# KAS1 – 3-oxoacyl-[acyl-carrier-protein] synthase I, chloroplastic in Arabidopsis thaliana [P52410]

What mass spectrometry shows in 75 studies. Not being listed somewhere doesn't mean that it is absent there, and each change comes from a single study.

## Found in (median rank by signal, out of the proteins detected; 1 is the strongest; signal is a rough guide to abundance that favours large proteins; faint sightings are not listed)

- seed | no. 90 of 1400 (3 studies, 81 to 120)
- dry seed | no. 180 of 2800 (1 study)
- cell suspension culture | no. 270 of 4800 (1 study)
- whole plant | no. 380 of 4600 (5 studies, 320 to 990)
- seedling | no. 390 of 3800 (21 studies, middle half 330 to 510)
- shoot | no. 420 of 4100 (6 studies, 160 to 3100)
- rosette | no. 400 of 2500 (5 studies, 120 to 750)
- leaf epidermis | no. 510 of 3700 (1 study)
- root | no. 610 of 4800 (7 studies, 330 to 3400)
- leaf | no. 420 of 2300 (16 studies, middle half 290 to 500)
- leaf epidermis (Arabidopsis thaliana with Fusarium graminearum) | no. 620 of 3600 (1 study)
- cultured cells | no. 700 of 3500 (3 studies, 300 to 870)
- mature pollen | no. 760 of 3700 (1 study)
- seedling (Arabidopsis thaliana with Actinacidiphila bryophytorum) | no. 620 of 2400 (1 study)
- seedling (Arabidopsis thaliana with Actinacidiphila cocklensis) | no. 650 of 2400 (1 study)

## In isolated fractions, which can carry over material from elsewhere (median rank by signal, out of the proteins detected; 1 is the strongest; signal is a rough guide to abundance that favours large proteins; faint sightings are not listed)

- seed, polysomes | no. 71 of 5300 (1 study)
- cell suspension culture, soluble fraction | no. 110 of 6000 (1 study)
- seed, monosomes | no. 130 of 6300 (1 study)
- hypocotyl, cytosol | no. 250 of 2900 (1 study)
- cotyledon, soluble fraction | no. 200 of 1800 (1 study)
- leaf nuclei, nuclear extract | no. 260 of 1600 (1 study)
- inflorescence, nuclei-enriched extract | no. 460 of 3200 (1 study)
- leaf, ammonium sulfate fraction | no. 360 of 1300 (1 study)
- chloroplasts | no. 650 of 3700 (1 study)
- leaf, membranes | no. 560 of 2600 (1 study)
- shoot, thylakoids | no. 760 of 2600 (1 study)

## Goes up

- 24 h white light vs 0 h (etiolated), in whole seedlings of Arabidopsis thaliana Col-0 grown 3 days in the dark: 1.7x (n=3)
- 72 h white light vs 0 h (etiolated), in whole seedlings of Arabidopsis thaliana Col-0 grown 3 days in the dark: 2x (n=3)
- 96 h white light vs 0 h (etiolated), in whole seedlings of Arabidopsis thaliana Col-0 grown 3 days in the dark: 1.9x (n=3)

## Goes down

- 8 h high light vs normal light, in leaves of 5-week-old Arabidopsis thaliana Col-0 plants: 1.5x (n=4)
- 48 h vs 26 h after imbibition, in seeds of Arabidopsis thaliana Col-0: 1.7x (n=3)
- rof1 rof2 double mutant vs wild type, both at 22 °C, in rof1 rof2 double mutant Arabidopsis thaliana seedlings vs wild-type Arabidopsis thaliana seedlings: 1.7x (n=3)

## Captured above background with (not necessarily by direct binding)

- 3HA-FBW2 pull-down in ago1-27 mutant vs Col-0 control, in anti-HA immunoprecipitates from Arabidopsis thaliana seedlings: 8.8x (n=4)
- AP-3β-GFP pull-down vs GFP alone, in anti-GFP pull-downs from 7-day-old Arabidopsis thaliana seedlings expressing AP-3β-GFP vs anti-GFP pull-downs from 7-day-old Arabidopsis thaliana seedlings expressing GFP: 2.2x (n=2)
- SWP73B-YFP pull-down vs YFP-only control, in anti-GFP pull-downs from three-week-old Arabidopsis thaliana plants: 6.8x (n=6)
- SWP73A-YFP pull-down vs YFP-only control, in anti-GFP pull-downs from three-week-old Arabidopsis thaliana plants: 4.4x (n=6)
- SWI3D-YFP pull-down vs YFP-only control, in anti-GFP pull-downs from three-week-old Arabidopsis thaliana plants: 8x (n=3)